== Protein inventory of human RKO colon carcinoma cells (rows 1–456 of 5936) ==

RKO is a widely used human colon carcinoma cell line. Whole-cell lysates of cultured RKO cells were digested and analysed by high-resolution shotgun proteomics. This was part of a survey of commonly used laboratory cell lines, and proteins were quantified by label-free intensity.

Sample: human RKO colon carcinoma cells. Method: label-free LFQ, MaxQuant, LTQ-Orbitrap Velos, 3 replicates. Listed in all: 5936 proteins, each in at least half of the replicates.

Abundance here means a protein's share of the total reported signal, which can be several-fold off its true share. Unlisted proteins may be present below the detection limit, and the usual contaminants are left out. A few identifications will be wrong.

rank	gene	protein	share (%)
1	FASN	Fatty acid synthase	0.5
2	CLTC	Clathrin heavy chain 1	0.44
3	ANXA5	Annexin A5	0.38
4	EEF2	Elongation factor 2	0.36
5	UPP1	Uridine phosphorylase 1	0.35
6	STIP1	Stress-induced-phosphoprotein 1	0.35
7	HSP90AA1	Heat shock protein HSP 90-alpha	0.34
8	DYNC1H1	Cytoplasmic dynein 1 heavy chain 1	0.33
9	TUFM	Elongation factor Tu, mitochondrial	0.32
10	HSPA9	Stress-70 protein, mitochondrial	0.32
11	HSPD1	60 kDa heat shock protein, mitochondrial	0.32
12	AHNAK	Neuroblast differentiation-associated protein AHNAK	0.32
13	NPM1	Nucleophosmin	0.31
14	ATP5F1B	ATP synthase F(1) complex subunit beta, mitochondrial	0.31
15	HSP90AB1/HSP90AB3P	Heat shock protein HSP 90-beta	0.29
16	RPL4	Large ribosomal subunit protein uL4	0.29
17	HSPA5	Endoplasmic reticulum chaperone BiP	0.28
18	EEF1A1	Elongation factor 1-alpha 1	0.28
19	ECHS1	Enoyl-CoA hydratase, mitochondrial	0.27
20	HSPA4	Heat shock 70 kDa protein 4	0.26
21	GCN1	Stalled ribosome sensor GCN1	0.26
22	GOT2	Aspartate aminotransferase, mitochondrial	0.26
23	HSPA8	Heat shock cognate 71 kDa protein	0.26
24	FLNA	Filamin-A	0.25
25	ALDH18A1	Delta-1-pyrroline-5-carboxylate synthase	0.24
26	PFN1	Profilin-1	0.24
27	NCL	Nucleolin	0.24
28	TUBB4B	Tubulin beta-4B chain	0.24
29	ASNS	Asparagine synthetase [glutamine-hydrolyzing]	0.24
30	TPI1	Triosephosphate isomerase	0.24
31	GPI	Glucose-6-phosphate isomerase	0.24
32	MYH9	Myosin-9	0.23
33	ECPAS	Proteasome adapter and scaffold protein ECM29	0.23
34	PGK1	Phosphoglycerate kinase 1	0.22
35	CLIC1	Chloride intracellular channel protein 1	0.22
36	SNRNP200	U5 small nuclear ribonucleoprotein 200 kDa helicase	0.22
37	CCT5	T-complex protein 1 subunit epsilon	0.22
38	UBA1	Ubiquitin-like modifier-activating enzyme 1	0.22
39	GSTO1	Glutathione S-transferase omega-1	0.22
40	HNRNPU	Heterogeneous nuclear ribonucleoprotein U	0.22
41	ALDOA	Fructose-bisphosphate aldolase A	0.21
42	LRPPRC	Leucine-rich PPR motif-containing protein, mitochondrial	0.21
43	GART	Trifunctional purine biosynthetic protein adenosine-3	0.21
44	PEBP1	Phosphatidylethanolamine-binding protein 1	0.21
45	HSPB1	Heat shock protein beta-1	0.21
46	RPL30	Large ribosomal subunit protein eL30	0.2
47	GAPDH	Glyceraldehyde-3-phosphate dehydrogenase	0.2
48	RPS27A	Ubiquitin-ribosomal protein eS31 fusion protein	0.2
49	PSMC4	26S proteasome regulatory subunit 6B	0.19
50	EEF1G	Elongation factor 1-gamma	0.19
51	NME2	Nucleoside diphosphate kinase B	0.19
52	AARS1	Alanine--tRNA ligase, cytoplasmic	0.19
53	EIF4A1	Eukaryotic initiation factor 4A-I	0.18
54	VCP	Transitional endoplasmic reticulum ATPase	0.18
55	HNRNPK	Heterogeneous nuclear ribonucleoprotein K	0.18
56	XRCC6	X-ray repair cross-complementing protein 6	0.18
57	YARS1	Tyrosine--tRNA ligase, cytoplasmic	0.18
58	SSB	Lupus La protein	0.18
59	RPL3	Large ribosomal subunit protein uL3	0.18
60	PKM	Pyruvate kinase PKM	0.17
61	GMPS	GMP synthase [glutamine-hydrolyzing]	0.17
62	STOML2	Stomatin-like protein 2, mitochondrial	0.17
63	WDR1	WD repeat-containing protein 1	0.17
64	PRKDC	DNA-dependent protein kinase catalytic subunit	0.17
65	PPP1CA	Serine/threonine-protein phosphatase PP1-alpha catalytic subunit	0.17
66	AK1	Adenylate kinase isoenzyme 1	0.17
67	HNRNPL	Heterogeneous nuclear ribonucleoprotein L	0.17
68	CAND1	Cullin-associated NEDD8-dissociated protein 1	0.16
69	PRDX3	Thioredoxin-dependent peroxide reductase, mitochondrial	0.16
70	TCP1	T-complex protein 1 subunit alpha	0.16
71	SND1	Staphylococcal nuclease domain-containing protein 1	0.16
72	SERPINH1	Serpin H1	0.16
73	KPNB1	Importin subunit beta-1	0.16
74	CCT3	T-complex protein 1 subunit gamma	0.16
75	IFI16	Gamma-interferon-inducible protein 16	0.16
76	PDIA3	Protein disulfide-isomerase A3	0.15
77	RCC1	Regulator of chromosome condensation	0.15
78	LDHB	L-lactate dehydrogenase B chain	0.15
79	RPLP1	Large ribosomal subunit protein P1	0.15
80	GARS	Uncharacterized protein GARS	0.15
81	HNRNPH1	Heterogeneous nuclear ribonucleoprotein H	0.15
82	EPRS1	Bifunctional glutamate/proline--tRNA ligase	0.15
83	TXN	Thioredoxin	0.15
84	TARS1	Threonine--tRNA ligase 1, cytoplasmic	0.15
85	RPS8	Small ribosomal subunit protein eS8	0.15
86	RPL10A	Large ribosomal subunit protein uL1	0.15
87	HSPA1	Heat shock 70 kDa protein 1/2	0.15
88	PSMD2	26S proteasome non-ATPase regulatory subunit 2	0.15
89	RPS9	Small ribosomal subunit protein uS4	0.14
90	LARS1	Leucine--tRNA ligase, cytoplasmic	0.14
91	PRPF8	Pre-mRNA-processing-splicing factor 8	0.14
92	RACK1	Small ribosomal subunit protein RACK1	0.14
93	CCT2	T-complex protein 1 subunit beta	0.14
94	PARP1	Poly [ADP-ribose] polymerase 1	0.14
95	SARS1	Serine--tRNA ligase, cytoplasmic	0.14
96	EIF5A/EIF5AL1	Eukaryotic translation initiation factor 5A-1	0.14
97	AKR7A2	Aflatoxin B1 aldehyde reductase member 2	0.14
98	RPN1	Dolichyl-diphosphooligosaccharide--protein glycosyltransferase subunit 1	0.14
99	FLNB	Filamin-B	0.13
100	HNRNPDL	Heterogeneous nuclear ribonucleoprotein D-like	0.13
101	AGO2	Protein argonaute-2	0.13
102	PA2G4	Proliferation-associated protein 2G4	0.13
103	MATR3	Putative uncharacterized protein MATR3	0.13
104	SORD	Sorbitol dehydrogenase	0.13
105	PPA1	Inorganic pyrophosphatase	0.13
106	BCCIP	BRCA2 and CDKN1A-interacting protein	0.13
107	PRDX6	Peroxiredoxin-6	0.13
108	SAR1A	Small COPII coat GTPase SAR1A	0.13
109	DDX21	Nucleolar RNA helicase 2	0.13
110	RPS3A	Small ribosomal subunit protein eS1	0.13
111	COPA	Coatomer subunit alpha	0.13
112	PDIA6	Protein disulfide-isomerase A6	0.13
113	HNRNPM	Heterogeneous nuclear ribonucleoprotein M	0.12
114	DHX15	ATP-dependent RNA helicase DHX15	0.12
115	CALR	Calreticulin	0.12
116	PWP1	Periodic tryptophan protein 1 homolog	0.12
117	HMGB1/HMGB1P1	High mobility group protein B1	0.12
118	RPL6	Large ribosomal subunit protein eL6	0.12
119	FKBP4	Peptidyl-prolyl cis-trans isomerase FKBP4	0.12
120	H4C1	Histone H4	0.12
121	CA2	Carbonic anhydrase 2	0.12
122	RP11-49N14.8-004	S100 calcium binding protein A2	0.12
123	HNRNPF	Heterogeneous nuclear ribonucleoprotein F	0.12
124	NOP56	Nucleolar protein 56	0.12
125	RPS2	Small ribosomal subunit protein uS5	0.12
126	DDX39A	ATP-dependent RNA helicase DDX39A	0.12
127	GDI2	Rab GDP dissociation inhibitor beta	0.12
128	NSUN2	RNA cytosine C(5)-methyltransferase NSUN2	0.12
129	HADHA	Trifunctional enzyme subunit alpha, mitochondrial	0.12
130	MDH2	Malate dehydrogenase, mitochondrial	0.12
131	PPP2R1A	Serine/threonine-protein phosphatase 2A 65 kDa regulatory subunit A alpha isoform	0.12
132	ACO2	Aconitate hydratase, mitochondrial	0.12
133	ACTN4	Alpha-actinin-4	0.12
134	PABPC1/PABPC3	Polyadenylate-binding protein 1	0.12
135	EIF3A	Eukaryotic translation initiation factor 3 subunit A	0.12
136	ILF3	Interleukin enhancer-binding factor 3	0.12
137	RPS4X	Small ribosomal subunit protein eS4, X isoform	0.12
138	IDH3A	Isocitrate dehydrogenase [NAD] subunit alpha, mitochondrial	0.11
139	P4HB	Protein disulfide-isomerase	0.11
140	PRDX1	Peroxiredoxin-1	0.11
141	SOD1	Superoxide dismutase [Cu-Zn]	0.11
142	NUDT5	ADP-sugar pyrophosphatase	0.11
143	CACYBP	Calcyclin-binding protein	0.11
144	HSP90B1	Endoplasmin	0.11
145	HNRNPR	Heterogeneous nuclear ribonucleoprotein R	0.11
146	MTHFD1	C-1-tetrahydrofolate synthase, cytoplasmic	0.11
147	ACTN1	Alpha-actinin-1	0.11
148	PHB2	Prohibitin-2	0.11
149	PDIA4	Protein disulfide-isomerase A4	0.11
150	MTAP	S-methyl-5'-thioadenosine phosphorylase	0.11
151	DDB1	DNA damage-binding protein 1	0.11
152	FARSB	Phenylalanine--tRNA ligase beta subunit	0.11
153	SMS	Spermine synthase	0.11
154	YWHAQ	14-3-3 protein theta	0.11
155	PAICS	Bifunctional phosphoribosylaminoimidazole carboxylase/phosphoribosylaminoimidazole succinocarboxamide synthetase	0.11
156	RPLP2	Large ribosomal subunit protein P2	0.11
157	ENO1	Alpha-enolase	0.11
158	NAT10	RNA cytidine acetyltransferase	0.11
159	ERO1A	ERO1-like protein alpha	0.1
160	PSAT1	Phosphoserine aminotransferase	0.1
161	IQGAP1	Ras GTPase-activating-like protein IQGAP1	0.1
162	HEATR1	HEAT repeat-containing protein 1	0.1
163	SRRM1	Serine/arginine repetitive matrix protein 1	0.1
164	EIF4G1	Eukaryotic translation initiation factor 4 gamma 1	0.1
165	HK2	Hexokinase-2	0.1
166	PSPC1	Paraspeckle component 1	0.1
167	PSMA4	Proteasome subunit alpha type-4	0.1
168	IARS1	Isoleucine--tRNA ligase, cytoplasmic	0.1
169	GAR1	H/ACA ribonucleoprotein complex subunit 1	0.1
170	PTPA	Serine/threonine-protein phosphatase 2A activator	0.1
171	PPIB	Peptidyl-prolyl cis-trans isomerase B	0.099
172	PTGES2	Prostaglandin E synthase 2	0.099
173	TRIM28	Transcription intermediary factor 1-beta	0.099
174	ME2	NAD-dependent malic enzyme, mitochondrial	0.098
175	EEF1B2	Elongation factor 1-beta	0.098
176	CANX	Calnexin	0.098
177	IMPDH1	Inosine-5'-monophosphate dehydrogenase 1	0.098
178	XPO1	Exportin-1	0.097
179	RPSA	Small ribosomal subunit protein uS2	0.097
180	EFTUD2	116 kDa U5 small nuclear ribonucleoprotein component	0.096
181	PABPN1	Polyadenylate-binding protein 2	0.096
182	CSE1L	Exportin-2	0.096
183	H1-2	Histone H1.2	0.096
184	PSMA6	Proteasome subunit alpha type-6	0.096
185	OLA1	Obg-like ATPase 1	0.095
186	CFL1	Cofilin-1	0.094
187	MARS1	Methionine--tRNA ligase, cytoplasmic	0.094
188	ILF2	Interleukin enhancer-binding factor 2	0.094
189	RARS1	Arginine--tRNA ligase, cytoplasmic	0.094
190	PHB1	Prohibitin 1	0.094
191	RPL27A	Large ribosomal subunit protein uL15	0.093
192	NAXE	NAD(P)H-hydrate epimerase	0.093
193	HYOU1	Hypoxia up-regulated protein 1	0.093
194	CCT8	T-complex protein 1 subunit theta	0.092
195	RPL13A	Large ribosomal subunit protein uL13	0.092
196	GPD2	Glycerol-3-phosphate dehydrogenase, mitochondrial	0.091
197	ESYT1	Extended synaptotagmin-1	0.091
198	CCT4	T-complex protein 1 subunit delta	0.091
199	RAN	GTP-binding nuclear protein Ran	0.091
200	HNRNPC	Heterogeneous nuclear ribonucleoproteins C1/C2	0.09
201	PCMT1	Protein-L-isoaspartate(D-aspartate) O-methyltransferase	0.089
202	NOP58	Nucleolar protein 58	0.089
203	ST13/ST13P5/ST13P4	Hsc70-interacting protein	0.089
204	ARF1	ADP-ribosylation factor 1	0.089
205	ATAD3B	ATPase family AAA domain-containing protein 3B	0.089
206	NANS	N-acetylneuraminate-9-phosphate synthase	0.089
207	PSMD6	26S proteasome non-ATPase regulatory subunit 6	0.087
208	DLD	Dihydrolipoyl dehydrogenase, mitochondrial	0.087
209	EIF3B	Eukaryotic translation initiation factor 3 subunit B	0.087
210	TRAP1	Heat shock protein 75 kDa, mitochondrial	0.087
211	SHMT2	Serine hydroxymethyltransferase, mitochondrial	0.087
212	VARS1	Valine--tRNA ligase	0.086
213	ATP5F1A	ATP synthase F(1) complex subunit alpha, mitochondrial	0.086
214	RPL18	Large ribosomal subunit protein eL18	0.086
215	EIF3I	Eukaryotic translation initiation factor 3 subunit I	0.086
216	XPOT	Exportin-T	0.084
217	CD81	CD81 antigen	0.084
218	CALB2	Calretinin	0.084
219	PTBP1	Polypyrimidine tract-binding protein 1	0.084
220	PFKM	ATP-dependent 6-phosphofructokinase, muscle type	0.083
221	NUTF2	Nuclear transport factor 2	0.083
222	LCP1	Plastin-2	0.083
223	KHSRP	Far upstream element-binding protein 2	0.083
224	GEMIN5	Gem-associated protein 5	0.083
225	RPS20	Small ribosomal subunit protein uS10	0.083
226	RPL27	Large ribosomal subunit protein eL27	0.082
227	OSBPL8	Oxysterol-binding protein-related protein 8	0.082
228	DDOST	Dolichyl-diphosphooligosaccharide--protein glycosyltransferase 48 kDa subunit	0.082
229	GLRX3	Glutaredoxin-3	0.082
230	RPL23A	Large ribosomal subunit protein uL23	0.082
231	DDX1	ATP-dependent RNA helicase DDX1	0.082
232	UMPS	Uridine 5'-monophosphate synthase	0.082
233	DARS1	Aspartate--tRNA ligase, cytoplasmic	0.082
234	UROD	Uroporphyrinogen decarboxylase	0.081
235	DDX3X	ATP-dependent RNA helicase DDX3X	0.081
236	DDX17	Probable ATP-dependent RNA helicase DDX17	0.081
237	PPP2R2A	Serine/threonine-protein phosphatase 2A 55 kDa regulatory subunit B alpha isoform	0.081
238	BAG2	BAG family molecular chaperone regulator 2	0.081
239	RPL19	Large ribosomal subunit protein eL19	0.081
240	PRPF19	Pre-mRNA-processing factor 19	0.081
241	AK2	Adenylate kinase 2, mitochondrial	0.081
242	NPEPPS	Puromycin-sensitive aminopeptidase	0.08
243	RAD23B	UV excision repair protein RAD23 homolog B	0.08
244	RECQL	ATP-dependent DNA helicase Q1	0.08
245	EIF3K	Eukaryotic translation initiation factor 3 subunit K	0.08
246	U2AF2	Splicing factor U2AF 65 kDa subunit	0.08
247	RPS5	Small ribosomal subunit protein uS7	0.08
248	TALDO1	Transaldolase	0.08
249	PSMD11	26S proteasome non-ATPase regulatory subunit 11	0.079
250	PYGL	Glycogen phosphorylase, liver form	0.079
251	PARK7	Parkinson disease protein 7	0.079
252	TPD52	Tumor protein D52	0.079
253	DHX9	ATP-dependent RNA helicase A	0.078
254	SYNCRIP	Heterogeneous nuclear ribonucleoprotein Q	0.078
255	PPIA	Peptidyl-prolyl cis-trans isomerase A	0.078
256	ARF5	ADP-ribosylation factor 5	0.078
257	FARSA	Phenylalanine--tRNA ligase alpha subunit	0.078
258	PMPCA	Mitochondrial-processing peptidase subunit alpha	0.078
259	RTCB	RNA-splicing ligase RtcB homolog	0.078
260	PFAS	Phosphoribosylformylglycinamidine synthase	0.078
261	FH	Fumarate hydratase, mitochondrial	0.077
262	PSMC2	26S proteasome regulatory subunit 7	0.077
263	NUDC	Nuclear migration protein nudC	0.077
264	GFPT1	Glutamine--fructose-6-phosphate aminotransferase [isomerizing] 1	0.077
265	EXOSC8	Exosome complex component RRP43	0.076
266	NAMPT	Nicotinamide phosphoribosyltransferase	0.076
267	IMMT	MICOS complex subunit MIC60	0.076
268	PRDX2	Peroxiredoxin-2	0.076
269	KARS1	Lysine--tRNA ligase	0.076
270	SMU1	WD40 repeat-containing protein SMU1	0.075
271	DIS3	Exosome complex exonuclease RRP44	0.075
272	TXNDC5	Thioredoxin domain-containing protein 5	0.075
273	UBA6	Ubiquitin-like modifier-activating enzyme 6	0.075
274	RTRAF	RNA transcription, translation and transport factor protein	0.075
275	FSCN1	Fascin	0.075
276	TUBA1C	Tubulin alpha-1C chain	0.075
277	TUBA4A	Tubulin alpha-4A chain	0.075
278	LAP3	Cytosol aminopeptidase	0.075
279	EIF3L	Eukaryotic translation initiation factor 3 subunit L	0.075
280	PGD	6-phosphogluconate dehydrogenase, decarboxylating	0.074
281	NXF1	Nuclear RNA export factor 1	0.074
282	QSOX2	Sulfhydryl oxidase 2	0.074
283	PDXK	Pyridoxal kinase	0.074
284	EEF1D	Elongation factor 1-delta	0.074
285	SLC3A2	Amino acid transporter heavy chain SLC3A2	0.074
286	ETF1	Eukaryotic peptide chain release factor subunit 1	0.074
287	PLEC	Plectin	0.074
288	ACAT2	Acetyl-CoA acetyltransferase, cytosolic	0.073
289	PSMD3	26S proteasome non-ATPase regulatory subunit 3	0.073
290	SSR4	Translocon-associated protein subunit delta	0.073
291	MRTO4	mRNA turnover protein 4 homolog	0.073
292	CCT7	T-complex protein 1 subunit eta	0.073
293	USP14	Ubiquitin carboxyl-terminal hydrolase 14	0.073
294	RUVBL1	RuvB-like 1	0.073
295	CAPN2	Calpain-2 catalytic subunit	0.073
296	OXCT1	Succinyl-CoA:3-ketoacid coenzyme A transferase 1, mitochondrial	0.072
297	STT3A	Dolichyl-diphosphooligosaccharide--protein glycosyltransferase subunit STT3A	0.072
298	PRKCSH	Glucosidase 2 subunit beta	0.072
299	H2BC4/H2BC14	Histone H2B type 1-C/E/F/G/I	0.072
300	UQCRC2	Cytochrome b-c1 complex subunit 2, mitochondrial	0.071
301	ATP5F1C	ATP synthase F(1) complex subunit gamma, mitochondrial	0.071
302	NARS1	Asparagine--tRNA ligase, cytoplasmic	0.071
303	MIF	Macrophage migration inhibitory factor	0.071
304	STRAP	Serine-threonine kinase receptor-associated protein	0.071
305	MT-CO2	Cytochrome c oxidase subunit 2	0.07
306	SLC25A3	Solute carrier family 25 member 3	0.07
307	GCDH	Glutaryl-CoA dehydrogenase, mitochondrial	0.07
308	COMT	Catechol O-methyltransferase	0.07
309	RPN2	Dolichyl-diphosphooligosaccharide--protein glycosyltransferase subunit 2	0.069
310	NAA15	N-alpha-acetyltransferase 15, NatA auxiliary subunit	0.069
311	HNRNPA3	Heterogeneous nuclear ribonucleoprotein A3	0.069
312	PSMD13	26S proteasome non-ATPase regulatory subunit 13	0.068
313	BUB3	Mitotic checkpoint protein BUB3	0.068
314	LDHA	L-lactate dehydrogenase A chain	0.068
315	ARF6	ADP-ribosylation factor 6	0.068
316	RPL9	Large ribosomal subunit protein uL6	0.068
317	RPS12	Small ribosomal subunit protein eS12	0.068
318	HARS1	Histidine--tRNA ligase, cytoplasmic	0.068
319	CAPZA1	F-actin-capping protein subunit alpha-1	0.068
320	CNDP2	Cytosolic non-specific dipeptidase	0.068
321	LTA4H	Leukotriene A-4 hydrolase	0.067
322	HDLBP	Vigilin	0.067
323	CISD2	CDGSH iron-sulfur domain-containing protein 2	0.067
324	NUDCD1	NudC domain-containing protein 1	0.067
325	APEX1	DNA repair nuclease/redox regulator APEX1	0.067
326	TARDBP	TAR DNA-binding protein 43	0.067
327	TNPO3	Transportin-3	0.067
328	ITPR3	Inositol 1,4,5-trisphosphate-gated calcium channel ITPR3	0.067
329	TRMT1	tRNA (guanine(26)-N(2))-dimethyltransferase	0.066
330	H3C15/H3-4/H3-5	Histone H3.2	0.066
331	ARHGDIA	Rho GDP-dissociation inhibitor 1	0.066
332	DHPS	Deoxyhypusine synthase	0.066
333	RPS7	Small ribosomal subunit protein eS7	0.066
334	DAD1	Dolichyl-diphosphooligosaccharide--protein glycosyltransferase subunit DAD1	0.066
335	NIFK	MKI67 FHA domain-interacting nucleolar phosphoprotein	0.065
336	BTF3	Transcription factor BTF3	0.065
337	HK1	Hexokinase-1	0.065
338	EIF3C/EIF3CL	Eukaryotic translation initiation factor 3 subunit C	0.065
339	KRR1	KRR1 small subunit processome component homolog	0.065
340	ATAD3A	ATPase family AAA domain-containing protein 3A	0.065
341	IPO5	Importin-5	0.065
342	PNPT1	Polyribonucleotide nucleotidyltransferase 1, mitochondrial	0.065
343	PTBP3	Polypyrimidine tract-binding protein 3	0.065
344	TPR	Nucleoprotein TPR	0.065
345	COPB1	Coatomer subunit beta	0.064
346	ACLY	ATP-citrate synthase	0.064
347	TOMM70	Mitochondrial import receptor subunit TOM70	0.064
348	TOMM34	Mitochondrial import receptor subunit TOM34	0.064
349	ATP2A2	Sarcoplasmic/endoplasmic reticulum calcium ATPase 2	0.064
350	PCBP2	Poly(rC)-binding protein 2	0.064
351	PSME1	Proteasome activator complex subunit 1	0.064
352	RAB1B/RAB1C	Ras-related protein Rab-1B	0.064
353	GFUS	GDP-L-fucose synthase	0.064
354	TKT	Transketolase	0.063
355	KIF5B	Kinesin-1 heavy chain	0.063
356	UBR4	E3 ubiquitin-protein ligase UBR4	0.063
357	RPLP0/RPLP0P6	Large ribosomal subunit protein uL10	0.063
358	GANAB	Neutral alpha-glucosidase AB	0.063
359	OGDH	2-oxoglutarate dehydrogenase complex component E1	0.063
360	TRIM4	E3 ubiquitin-protein ligase TRIM4	0.063
361	ADAR	Double-stranded RNA-specific adenosine deaminase	0.063
362	RPL31	Large ribosomal subunit protein eL31	0.062
363	EIF3D	Eukaryotic translation initiation factor 3 subunit D	0.062
364	COPB2	Coatomer subunit beta'	0.062
365	CBR1	Carbonyl reductase [NADPH] 1	0.062
366	RPL5	Large ribosomal subunit protein uL18	0.062
367	LETM1	Mitochondrial proton/calcium exchanger protein	0.062
368	NOC3L	Nucleolar complex protein 3 homolog	0.062
369	NDUFA5	NADH dehydrogenase [ubiquinone] 1 alpha subcomplex subunit 5	0.061
370	UQCRC1	Cytochrome b-c1 complex subunit 1, mitochondrial	0.061
371	SF3B3	Splicing factor 3B subunit 3	0.061
372	UBE2N/UBE2NL	Ubiquitin-conjugating enzyme E2 N	0.061
373	LYPLA1	Acyl-protein thioesterase 1	0.061
374	ABCF2	ATP-binding cassette sub-family F member 2	0.061
375	CPOX	Oxygen-dependent coproporphyrinogen-III oxidase, mitochondrial	0.06
376	ALDH2	Aldehyde dehydrogenase, mitochondrial	0.06
377	CSNK2A2	Casein kinase II subunit alpha'	0.06
378	UGGT1	UDP-glucose:glycoprotein glucosyltransferase 1	0.06
379	H2BC21	Histone H2B type 2-E	0.06
380	MACROH2A1	Core histone macro-H2A.1	0.06
381	EXOSC5	Exosome complex component RRP46	0.06
382	SH3GLB1	Endophilin-B1	0.06
383	CCT6A	T-complex protein 1 subunit zeta	0.059
384	RPL28	Large ribosomal subunit protein eL28	0.059
385	TOMM40	Mitochondrial import receptor subunit TOM40 homolog	0.059
386	RPS11	Small ribosomal subunit protein uS17	0.059
387	NONO	Non-POU domain-containing octamer-binding protein	0.059
388	IDH3B	Isocitrate dehydrogenase [NAD] subunit beta, mitochondrial	0.059
389	LGALS1	Galectin-1	0.059
390	ATIC	Bifunctional purine biosynthesis protein ATIC	0.059
391	RPS28	Small ribosomal subunit protein eS28	0.059
392	ANXA6	Annexin A6, isoform CRA_c	0.059
393	RPS13	Small ribosomal subunit protein uS15	0.059
394	PSMA5	Proteasome subunit alpha type-5	0.058
395	GDI1	Rab GDP dissociation inhibitor alpha	0.058
396	MCM2	DNA replication licensing factor MCM2	0.058
397	GLUD1	Glutamate dehydrogenase 1, mitochondrial	0.058
398	PGAM1	Phosphoglycerate mutase 1	0.058
399	PLIN3	Perilipin-3	0.058
400	HNRNPUL2	Heterogeneous nuclear ribonucleoprotein U-like protein 2	0.057
401	RPS18	Small ribosomal subunit protein uS13	0.057
402	NUP62	Nuclear pore glycoprotein p62	0.057
403	CNOT1	CCR4-NOT transcription complex subunit 1	0.057
404	ARPC1A	Actin-related protein 2/3 complex subunit 1A	0.057
405	AASS	Alpha-aminoadipic semialdehyde synthase, mitochondrial	0.057
406	PYGB	Glycogen phosphorylase, brain form	0.057
407	TRIP6	Thyroid receptor-interacting protein 6	0.057
408	WDR3	WD repeat-containing protein 3	0.057
409	SBDS	Ribosome maturation protein SBDS	0.057
410	PDCD11	Protein RRP5 homolog	0.056
411	SNRPD3	Small nuclear ribonucleoprotein Sm D3	0.056
412	LMNB1	Lamin-B1	0.056
413	CAPZB	F-actin-capping protein subunit beta	0.056
414	TPP2	Tripeptidyl-peptidase 2	0.056
415	G3BP1	Ras GTPase-activating protein-binding protein 1	0.056
416	GNPDA1	Glucosamine-6-phosphate deaminase 1	0.056
417	FTSJ3	pre-rRNA 2'-O-ribose RNA methyltransferase FTSJ3	0.056
418	PPP2CB	Serine/threonine-protein phosphatase 2A catalytic subunit beta isoform	0.056
419	XRCC5	X-ray repair cross-complementing protein 5	0.056
420	BDH1	D-beta-hydroxybutyrate dehydrogenase, mitochondrial	0.056
421	UBE2L3	Ubiquitin-conjugating enzyme E2 L3	0.056
422	RPL12	Large ribosomal subunit protein uL11	0.056
423	PSMC5	26S proteasome regulatory subunit 8	0.056
424	BSG	Basigin	0.055
425	FUBP3	Far upstream element-binding protein 3	0.055
426	HPRT1	Hypoxanthine-guanine phosphoribosyltransferase	0.055
427	RPL17	Large ribosomal subunit protein uL22	0.055
428	RPL8	Large ribosomal subunit protein uL2	0.055
429	DDX31	ATP-dependent DNA helicase DDX31	0.055
430	RRP12	RRP12-like protein	0.055
431	SLC25A6	ADP/ATP translocase 3	0.055
432	IFT25	Intraflagellar transport protein 25 homolog	0.055
433	SNRPD2	Small nuclear ribonucleoprotein Sm D2	0.055
434	AHSA1	Activator of 90 kDa heat shock protein ATPase homolog 1	0.055
435	MGST3	Glutathione S-transferase 3, mitochondrial	0.055
436	CSNK2A1/CSNK2A3	Casein kinase II subunit alpha	0.055
437	MCM4	DNA replication licensing factor MCM4	0.055
438	THOC6	THO complex subunit 6	0.054
439	CCAR2	Cell cycle and apoptosis regulator protein 2	0.054
440	PNP	Purine nucleoside phosphorylase	0.054
441	AIFM1	Apoptosis-inducing factor 1, mitochondrial	0.054
442	COPG1	Coatomer subunit gamma-1	0.054
443	HGH1	Protein HGH1 homolog	0.054
444	RPF2	Ribosome production factor 2 homolog	0.054
445	EIF3M	Eukaryotic translation initiation factor 3 subunit M	0.054
446	DBI	Acyl-CoA-binding protein	0.054
447	PAFAH1B3	Platelet-activating factor acetylhydrolase IB subunit alpha1	0.054
448	DDX5	Probable ATP-dependent RNA helicase DDX5	0.054
449	CAP1	Adenylyl cyclase-associated protein 1	0.054
450	PRMT1	Protein arginine N-methyltransferase 1	0.054
451	OTUB1	Ubiquitin thioesterase OTUB1	0.054
452	WARS1	Tryptophan--tRNA ligase, cytoplasmic	0.053
453	RPL18A	Large ribosomal subunit protein eL20	0.053
454	PRDX4	Peroxiredoxin-4	0.053
455	DKC1	H/ACA ribonucleoprotein complex subunit DKC1	0.053
456	HNRNPD	Heterogeneous nuclear ribonucleoprotein D0	0.053

The top of the list is dominated by chaperones (HSP90, HSPA5, HSPA8, HSPA9, HSPD1), translation elongation factors, glycolytic enzymes and fatty acid synthase, as expected for a fast-growing cancer line. Biosynthetic enzymes such as asparagine synthetase, the purine enzyme GART and pyrroline-5-carboxylate synthase also rank high, along with uridine phosphorylase. Summed peptide intensity tends to favour large proteins, which partly explains the high placing of dynein heavy chain, clathrin and AHNAK.